**tmpob Thymopoietin b, Danio rerio [F1QB50]**

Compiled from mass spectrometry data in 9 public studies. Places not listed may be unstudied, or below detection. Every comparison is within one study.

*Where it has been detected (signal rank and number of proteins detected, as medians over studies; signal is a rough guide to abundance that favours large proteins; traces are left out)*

- larva: rank 560 of 3700 (2 studies, 550 to 570)
- endothelial cells: rank 440 of 2000 (1 study)
- larval trunk: rank 860 of 5700 (1 study)
- eye: rank 680 of 2700 (1 study)
- atrium: rank 1100 of 5300 (1 study)
- ventricle: rank 1200 of 5000 (1 study)
- tectum and habenula: rank 470 of 720 (1 study)
- liver: rank 2200 of 5200 (1 study)
- PAC2 cells: rank 2500 of 6400 (1 study)

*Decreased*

- day 28 (late stationary phase) vs day 4 (early exponential phase), in zebrafish PAC2 embryonic cell line cultured cells: 1.6× (n=3)